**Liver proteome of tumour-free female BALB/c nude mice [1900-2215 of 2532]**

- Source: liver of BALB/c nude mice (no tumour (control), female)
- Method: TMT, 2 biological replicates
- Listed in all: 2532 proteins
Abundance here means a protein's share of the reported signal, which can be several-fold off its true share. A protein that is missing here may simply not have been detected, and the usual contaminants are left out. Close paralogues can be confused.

| gene | protein | share (ppm) |
| --- | --- | --- |
| Ruvbl1 | RuvB-like 1 | 26 |
| Khdrbs1 | KH domain-containing, RNA-binding, signal transduction-associated protein 1 | 26 |
| Armt1 | Damage-control phosphatase ARMT1 | 26 |
| Lgalsl | Galectin-related protein | 26 |
| Amdhd2 | N-acetylglucosamine-6-phosphate deacetylase | 26 |
| Pnn | Pinin | 26 |
| Nfia | Nuclear factor 1 A-type | 26 |
| Akt2 | RAC-beta serine/threonine-protein kinase | 26 |
| Pak2 | Serine/threonine-protein kinase PAK 2 | 25 |
| Rab5a | Ras-related protein Rab-5A | 25 |
| Cfi | Complement factor I | 25 |
| Capn1 | Calpain-1 catalytic subunit | 25 |
| Ublcp1 | Ubiquitin-like domain-containing CTD phosphatase 1 | 25 |
| Uchl5 | Ubiquitin carboxyl-terminal hydrolase isozyme L5 | 25 |
| Mov10 | Putative helicase MOV-10 | 25 |
| Dnph1 | 5-hydroxymethyl-dUMP N-hydrolase | 25 |
| Mrps27 | Small ribosomal subunit protein mS27 | 25 |
| Hdhd5 | Haloacid dehalogenase-like hydrolase domain-containing 5 | 25 |
| Ncbp1 | Nuclear cap-binding protein subunit 1 | 25 |
| Myh10 | Myosin-10 | 25 |
| Cobll1 | Cordon-bleu protein-like 1 | 25 |
| Mrps25 | Small ribosomal subunit protein mS25 | 25 |
| Dazap1 | DAZ-associated protein 1 | 25 |
| Npc1 | NPC intracellular cholesterol transporter 1 | 25 |
| Acot7 | Cytosolic acyl coenzyme A thioester hydrolase | 25 |
| Rap2c | Ras-related protein Rap-2c | 25 |
| Emilin1 | EMILIN-1 | 25 |
| Sf3a1 | Splicing factor 3A subunit 1 | 25 |
| Tor1aip1 | Torsin-1A-interacting protein 1 | 25 |
| Cops2 | COP9 signalosome complex subunit 2 | 25 |
| Sf3a3 | Splicing factor 3A subunit 3 | 25 |
| Impdh2 | Inosine-5'-monophosphate dehydrogenase 2 | 25 |
| Timm23 | Mitochondrial import inner membrane translocase subunit Tim23 | 25 |
| Pmvk | Phosphomevalonate kinase | 25 |
| Colgalt1 | Procollagen galactosyltransferase 1 | 24 |
| Ciapin1 | Anamorsin | 24 |
| Numb | Protein numb homolog | 24 |
| Crybb3 | Beta-crystallin B3 | 24 |
| Dmac1 | Distal membrane-arm assembly complex protein 1 | 24 |
| F11r | Junctional adhesion molecule A | 24 |
| Usp10 | Ubiquitin carboxyl-terminal hydrolase 10 | 24 |
| Mrpl15 | Large ribosomal subunit protein uL15m | 24 |
| Fam210a | Protein FAM210A | 24 |
| Mrps6 | Small ribosomal subunit protein bS6m | 24 |
| Rnps1 | RNA-binding protein with serine-rich domain 1 | 24 |
| Gnai3 | Guanine nucleotide-binding protein G(i) subunit alpha-3 | 24 |
| Rbm47 | RNA-binding protein 47 | 24 |
| Ppm1g | Protein phosphatase 1G | 24 |
| Mrps17 | Small ribosomal subunit protein uS17m | 24 |
| Tnpo1 | Transportin-1 | 24 |
| Enpep | Glutamyl aminopeptidase | 24 |
| Commd3 | COMM domain-containing protein 3 | 24 |
| Mpv17 | Mitochondrial inner membrane protein Mpv17 | 24 |
| Dap | Death-associated protein 1 | 23 |
| Lims1 | LIM and senescent cell antigen-like-containing domain protein 1 | 23 |
| Cops6 | COP9 signalosome complex subunit 6 | 23 |
| Mpp1 | 55 kDa erythrocyte membrane protein | 23 |
| Fubp1 | Far upstream element-binding protein 1 | 23 |
| Pla2g12b | Group XIIB secretory phospholipase A2-like protein | 23 |
| Slc25a4 | ADP/ATP translocase 1 | 23 |
| Nipsnap2 | Protein NipSnap homolog 2 | 23 |
| Ergic1 | Endoplasmic reticulum-Golgi intermediate compartment protein 1 | 23 |
| Mri1 | Methylthioribose-1-phosphate isomerase | 23 |
| Ecpas | Proteasome adapter and scaffold protein ECM29 | 23 |
| Irf3 | Interferon regulatory factor 3 | 23 |
| Nt5c2 | Cytosolic purine 5'-nucleotidase | 23 |
| Casp3 | Caspase-3 | 23 |
| Emc3 | ER membrane protein complex subunit 3 | 23 |
| Acmsd | 2-amino-3-carboxymuconate-6-semialdehyde decarboxylase | 22 |
| Snrpe | Small nuclear ribonucleoprotein E | 22 |
| Macf1 | Microtubule-actin cross-linking factor 1, isoforms 1/2/3/4 | 22 |
| Oxnad1 | Oxidoreductase NAD-binding domain-containing protein 1 | 22 |
| Pir | Pirin | 22 |
| Ceacam1 | Cell adhesion molecule CEACAM1 | 22 |
| Nudt8 | Mitochondrial coenzyme A diphosphatase NUDT8 | 22 |
| Pls1 | Plastin-1 | 22 |
| Cygb | Cytoglobin | 22 |
| Sec23b | Protein transport protein Sec23B | 22 |
| Ccar1 | Cell division cycle and apoptosis regulator protein 1 | 22 |
| Casp6 | Caspase-6 | 21 |
| Crkl | Crk-like protein | 21 |
| Dkc1 | H/ACA ribonucleoprotein complex subunit DKC1 | 21 |
| Wbp2 | WW domain-binding protein 2 | 21 |
| Rab21 | Ras-related protein Rab-21 | 21 |
| Rbm8a | RNA-binding protein 8A | 21 |
| Sf3b6 | Splicing factor 3B subunit 6 | 21 |
| Mthfs | 5-formyltetrahydrofolate cyclo-ligase | 21 |
| Cops3 | COP9 signalosome complex subunit 3 | 21 |
| Nme3 | Nucleoside diphosphate kinase 3 | 21 |
| Cyfip1 | Cytoplasmic FMR1-interacting protein 1 | 21 |
| Eml2 | Echinoderm microtubule-associated protein-like 2 | 21 |
| Huwe1 | E3 ubiquitin-protein ligase HUWE1 | 21 |
| Ube2i | SUMO-conjugating enzyme UBC9 | 21 |
| Vkorc1l1 | Vitamin K epoxide reductase complex subunit 1-like protein 1 | 21 |
| Vps36 | Vacuolar protein-sorting-associated protein 36 | 21 |
| Spta1 | Spectrin alpha chain, erythrocytic 1 | 21 |
| Deptor | DEP domain-containing mTOR-interacting protein | 21 |
| Serpine2 | Glia-derived nexin | 21 |
| Uba6 | Ubiquitin-like modifier-activating enzyme 6 | 21 |
| Cul5 | Cullin-5 | 21 |
| Arhgdib | Rho GDP-dissociation inhibitor 2 | 21 |
| Hnrnpul1 | Heterogeneous nuclear ribonucleoprotein U-like protein 1 | 21 |
| Sar1a | Small COPII coat GTPase SAR1A | 21 |
| Aspa | Aspartoacylase | 21 |
| Erlin1 | Erlin-1 | 21 |
| Naa15 | N-alpha-acetyltransferase 15, NatA auxiliary subunit | 21 |
| Them4 | Acyl-coenzyme A thioesterase THEM4 | 21 |
| H2bc1 | Histone H2B type 1-A | 21 |
| Plbd2 | Putative phospholipase B-like 2 | 21 |
| Dtd2 | D-aminoacyl-tRNA deacylase 2 | 21 |
| Thbs1 | Thrombospondin-1 | 21 |
| Fads1 | Acyl-CoA (8-3)-desaturase | 20 |
| Ninj1 | Ninjurin-1 | 20 |
| H1-1 | Histone H1.1 | 20 |
| Creld2 | Protein disulfide isomerase Creld2 | 20 |
| Denr | Density-regulated protein | 20 |
| Bola3 | BolA-like protein 3 | 20 |
| Pals2 | Protein PALS2 | 20 |
| Flii | Protein flightless-1 homolog | 20 |
| Capza1 | F-actin-capping protein subunit alpha-1 | 20 |
| Eif2a | Eukaryotic translation initiation factor 2A | 20 |
| Cnp | 2',3'-cyclic-nucleotide 3'-phosphodiesterase | 20 |
| Serpina3g | Serine protease inhibitor A3G | 20 |
| Acnat1 | Acyl-coenzyme A amino acid N-acyltransferase 1 | 20 |
| Srp9 | Signal recognition particle 9 kDa protein | 20 |
| Dnajc11 | DnaJ homolog subfamily C member 11 | 20 |
| Slc6a13 | Sodium- and chloride-dependent GABA transporter 2 | 20 |
| Ddx17 | Probable ATP-dependent RNA helicase DDX17 | 20 |
| Fetub | Fetuin-B | 20 |
| Acyp1 | Acylphosphatase-1 | 20 |
| Lpp | Lipoma-preferred partner homolog | 20 |
| Ptrh2 | Peptidyl-tRNA hydrolase 2, mitochondrial | 20 |
| Nap1l4 | Nucleosome assembly protein 1-like 4 | 20 |
| Ecsit | Evolutionarily conserved signaling intermediate in Toll pathway, mitochondrial | 20 |
| Mrpl44 | Large ribosomal subunit protein mL44 | 20 |
| Bclaf1 | Bcl-2-associated transcription factor 1 | 20 |
| Cpb2 | Carboxypeptidase B2 | 19 |
| Ddrgk1 | DDRGK domain-containing protein 1 | 19 |
| Pex11g | Peroxisomal membrane protein 11C | 19 |
| Tbrg4 | FAST kinase domain-containing protein 4 | 19 |
| Gsn | Gelsolin | 19 |
| Slc29a1 | Equilibrative nucleoside transporter 1 | 19 |
| Dpm3 | Dolichol-phosphate mannosyltransferase subunit 3 | 19 |
| Stk26 | Serine/threonine-protein kinase 26 | 19 |
| Rcn1 | Reticulocalbin-1 | 19 |
| Rbbp9 | Serine hydrolase RBBP9 | 19 |
| Tapbp | Tapasin | 19 |
| Casp8 | Caspase-8 | 19 |
| Nfu1 | NFU1 iron-sulfur cluster scaffold homolog, mitochondrial | 19 |
| Ngp | Neutrophilic granule protein | 19 |
| Pex1 | Peroxisomal ATPase PEX1 | 19 |
| Npepl1 | Probable aminopeptidase NPEPL1 | 19 |
| Baiap2 | BAR/IMD domain-containing adapter protein 2 | 19 |
| Eftud2 | 116 kDa U5 small nuclear ribonucleoprotein component | 19 |
| Cdk6 | Cyclin-dependent kinase 6 | 18 |
| Stom | Stomatin | 18 |
| Nop16 | Nucleolar protein 16 | 18 |
| Paqr9 | Membrane progesterone receptor epsilon | 18 |
| Prpf40a | Pre-mRNA-processing factor 40 homolog A | 18 |
| Serpina3f | Serine protease inhibitor A3F | 18 |
| Mrps7 | Small ribosomal subunit protein uS7m | 18 |
| Scrn3 | Secernin-3 | 18 |
| Smarcc2 | SWI/SNF complex subunit SMARCC2 | 18 |
| Sars2 | Serine--tRNA ligase, mitochondrial | 18 |
| Tmx3 | Protein disulfide-isomerase TMX3 | 18 |
| Nub1 | NEDD8 ultimate buster 1 | 18 |
| Bcl2l13 | Bcl-2-like protein 13 | 18 |
| Gfer | FAD-linked sulfhydryl oxidase ALR | 18 |
| Capns1 | Calpain small subunit 1 | 18 |
| Gpr89 | Golgi pH regulator | 18 |
| Atp6v0d1 | V-type proton ATPase subunit d 1 | 18 |
| S100a8 | Protein S100-A8 | 18 |
| Ube2v2 | Ubiquitin-conjugating enzyme E2 variant 2 | 18 |
| Osbpl1a | Oxysterol-binding protein-related protein 1 | 18 |
| Tmx1 | Thioredoxin-related transmembrane protein 1 | 17 |
| Slc39a7 | Zinc transporter SLC39A7 | 17 |
| Lpgat1 | Acyl-CoA:lysophosphatidylglycerol acyltransferase 1 | 17 |
| Tbcb | Tubulin-folding cofactor B | 17 |
| Proz | Vitamin K-dependent protein Z | 17 |
| Timm50 | Mitochondrial import inner membrane translocase subunit TIM50 | 17 |
| Gmfb | Glia maturation factor beta | 17 |
| Rpl22l1 | Ribosomal protein eL22-like 1 | 17 |
| Kpna4 | Importin subunit alpha-3 | 17 |
| Usp7 | Ubiquitin carboxyl-terminal hydrolase 7 | 17 |
| Alg5 | Dolichyl-phosphate beta-glucosyltransferase | 17 |
| Emc7 | Endoplasmic reticulum membrane protein complex subunit 7 | 17 |
| Mrpl46 | Large ribosomal subunit protein mL46 | 17 |
| Vps4b | Vacuolar protein sorting-associated protein 4B | 17 |
| Map2k2 | Dual specificity mitogen-activated protein kinase kinase 2 | 17 |
| Abcc6 | ATP-binding cassette sub-family C member 6 | 17 |
| Arl6ip5 | PRA1 family protein 3 | 17 |
| Sh3glb1 | Endophilin-B1 | 17 |
| Srr | Serine racemase | 16 |
| Cpn1 | Carboxypeptidase N catalytic chain | 16 |
| Ap3d1 | AP-3 complex subunit delta-1 | 16 |
| Pef1 | Peflin | 16 |
| Ccdc124 | Coiled-coil domain-containing protein 124 | 16 |
| Rcn2 | Reticulocalbin-2 | 16 |
| Akr1b7 | Aldo-keto reductase family 1 member B7 | 16 |
| Pi4ka | Phosphatidylinositol 4-kinase alpha | 16 |
| Prkab1 | 5'-AMP-activated protein kinase subunit beta-1 | 16 |
| Eif2b2 | Translation initiation factor eIF2B subunit beta | 16 |
| Mapre3 | Microtubule-associated protein RP/EB family member 3 | 16 |
| Smap | Small acidic protein | 16 |
| Ssbp1 | Single-stranded DNA-binding protein, mitochondrial | 16 |
| Man2b2 | Epididymis-specific alpha-mannosidase | 16 |
| Nudcd2 | NudC domain-containing protein 2 | 16 |
| Mgat1 | Alpha-1,3-mannosyl-glycoprotein 2-beta-N-acetylglucosaminyltransferase | 16 |
| Lin7a | Protein lin-7 homolog A | 16 |
| Vps13c | Intermembrane lipid transfer protein VPS13C | 16 |
| Cd302 | CD302 antigen | 16 |
| Ilf2 | Interleukin enhancer-binding factor 2 | 16 |
| Mdp1 | Magnesium-dependent phosphatase 1 | 16 |
| Sap18 | Histone deacetylase complex subunit SAP18 | 16 |
| Thop1 | Thimet oligopeptidase | 15 |
| Abhd16a | Phosphatidylserine lipase ABHD16A | 15 |
| Sult3a1 | Amine sulfotransferase | 15 |
| Pepd | Xaa-Pro dipeptidase | 15 |
| Rras2 | Ras-related protein R-Ras2 | 15 |
| Hnrnpa0 | Heterogeneous nuclear ribonucleoprotein A0 | 15 |
| Ankfy1 | Rabankyrin-5 | 15 |
| Ppt1 | Palmitoyl-protein thioesterase 1 | 15 |
| Ppfibp1 | Liprin-beta-1 | 15 |
| Mrps30 | Large ribosomal subunit protein mL65 | 15 |
| Tubb6 | Tubulin beta-6 chain | 15 |
| Hspa4l | Heat shock 70 kDa protein 4L | 15 |
| Ptges2 | Prostaglandin E synthase 2 | 15 |
| Rab3gap2 | Rab3 GTPase-activating protein non-catalytic subunit | 15 |
| Sdc4 | Syndecan-4 | 15 |
| Nqo1 | NAD(P)H dehydrogenase [quinone] 1 | 15 |
| Cyp4b1 | Cytochrome P450 4B1 | 15 |
| Cpn2 | Carboxypeptidase N subunit 2 | 15 |
| Uap1 | UDP-N-acetylhexosamine pyrophosphorylase | 15 |
| Gng12 | Guanine nucleotide-binding protein G(I)/G(S)/G(O) subunit gamma-12 | 15 |
| Kdelr1 | ER lumen protein-retaining receptor 1 | 15 |
| Syap1 | Synapse-associated protein 1 | 15 |
| Serhl | Serine hydrolase-like protein | 15 |
| Icam1 | Intercellular adhesion molecule 1 | 15 |
| Cyp4a12b | Cytochrome P450 4A12B | 15 |
| Epb41l2 | Band 4.1-like protein 2 | 15 |
| Btd | Biotinidase | 15 |
| Faf2 | FAS-associated factor 2 | 14 |
| Serpina1d | Alpha-1-antitrypsin 1-4 | 14 |
| Sel1l | Protein sel-1 homolog 1 | 14 |
| Snap23 | Synaptosomal-associated protein 23 | 14 |
| Tap2 | Antigen peptide transporter 2 | 14 |
| Cops4 | COP9 signalosome complex subunit 4 | 14 |
| H2-Q10 | H-2 class I histocompatibility antigen, Q10 alpha chain | 14 |
| Fxr1 | RNA-binding protein FXR1 | 14 |
| Mrpl4 | Large ribosomal subunit protein uL4m | 14 |
| Ilvbl | 2-hydroxyacyl-CoA lyase 2 | 14 |
| Herc4 | Probable E3 ubiquitin-protein ligase HERC4 | 14 |
| Ptpmt1 | Phosphatidylglycerophosphatase and protein-tyrosine phosphatase 1 | 14 |
| Rhot2 | Mitochondrial Rho GTPase 2 | 14 |
| Mocs2 | Molybdopterin synthase sulfur carrier subunit | 14 |
| Rexo2 | Oligoribonuclease, mitochondrial | 14 |
| Mapkapk2 | MAP kinase-activated protein kinase 2 | 14 |
| Odr4 | Protein odr-4 homolog | 14 |
| Mrpl11 | Large ribosomal subunit protein uL11m | 13 |
| Chordc1 | Cysteine and histidine-rich domain-containing protein 1 | 13 |
| Rangap1 | Ran GTPase-activating protein 1 | 13 |
| Abcd1 | ATP-binding cassette sub-family D member 1 | 13 |
| Dpysl3 | Dihydropyrimidinase-related protein 3 | 13 |
| Aldoc | Fructose-bisphosphate aldolase C | 13 |
| Iqgap1 | Ras GTPase-activating-like protein IQGAP1 | 13 |
| Mapre2 | Microtubule-associated protein RP/EB family member 2 | 13 |
| Cul3 | Cullin-3 | 13 |
| Kif1b | Kinesin-like protein KIF1B | 13 |
| Eml4 | Echinoderm microtubule-associated protein-like 4 | 13 |
| Itgb3 | Integrin beta-3 | 13 |
| Itsn1 | Intersectin-1 | 13 |
| Fam114a1 | Protein Noxp20 | 13 |
| Acsf3 | Malonate--CoA ligase ACSF3, mitochondrial | 13 |
| Tbc1d15 | TBC1 domain family member 15 | 13 |
| Acot8 | Acyl-coenzyme A thioesterase 8 | 13 |
| Pex11b | Peroxisomal membrane protein 11B | 13 |
| Mycbp | c-Myc-binding protein | 13 |
| Slc3a1 | Amino acid transporter heavy chain SLC3A1 | 13 |
| Tmem97 | Sigma intracellular receptor 2 | 13 |
| Hbs1l | HBS1-like protein | 13 |
| Mrrf | Ribosome-recycling factor, mitochondrial | 13 |
| Mapk3 | Mitogen-activated protein kinase 3 | 12 |
| Pds5a | Sister chromatid cohesion protein PDS5 homolog A | 12 |
| Acot3 | Acyl-coenzyme A thioesterase 3 | 12 |
| Snrpd1 | Small nuclear ribonucleoprotein Sm D1 | 12 |
| Hddc3 | Guanosine-3',5'-bis(diphosphate) 3'-pyrophosphohydrolase MESH1 | 12 |
| Csnk2a2 | Casein kinase II subunit alpha' | 12 |
| Casp7 | Caspase-7 | 12 |
| Gimap4 | GTPase IMAP family member 4 | 12 |
| Smu1 | WD40 repeat-containing protein SMU1 | 12 |
| Ero1a | ERO1-like protein alpha | 12 |
| Uba2 | SUMO-activating enzyme subunit 2 | 12 |
| Cab39l | Calcium-binding protein 39-like | 12 |
| Sntb2 | Beta-2-syntrophin | 12 |
| Rnaset2a | Ribonuclease T2-A | 12 |
| Chd4 | Chromodomain-helicase-DNA-binding protein 4 | 12 |
| Tars2 | Threonine--tRNA ligase, mitochondrial | 12 |
| Arfgef2 | Brefeldin A-inhibited guanine nucleotide-exchange protein 2 | 12 |
| Sae1 | SUMO-activating enzyme subunit 1 | 12 |
| Lgals3bp | Galectin-3-binding protein | 12 |
| Hsd3b7 | 3 beta-hydroxysteroid dehydrogenase type 7 | 12 |
| Serpina6 | Corticosteroid-binding globulin | 12 |
| Cyp7a1 | Cytochrome P450 7A1 | 12 |
| P01878 | Ig alpha chain C region | 12 |
| Sec16b | Protein transport protein Sec16B | 12 |
| Tpk1 | Thiamine pyrophosphokinase 1 | 12 |
| Prpf38b | Pre-mRNA-splicing factor 38B | 12 |
| Snrpb2 | U2 small nuclear ribonucleoprotein B'' | 11 |
| Hspa1a | Heat shock 70 kDa protein 1A | 11 |
| Pttg1ip | Pituitary tumor-transforming gene 1 protein-interacting protein | 11 |
| Ifit3 | Interferon-induced protein with tetratricopeptide repeats 3 | 11 |
| Slc38a4 | Sodium-coupled neutral amino acid transporter 4 | 11 |
| Lbp | Lipopolysaccharide-binding protein | 11 |
| Wdfy1 | WD repeat and FYVE domain-containing protein 1 | 11 |
| Stau1 | Double-stranded RNA-binding protein Staufen homolog 1 | 11 |
| Grn | Progranulin | 11 |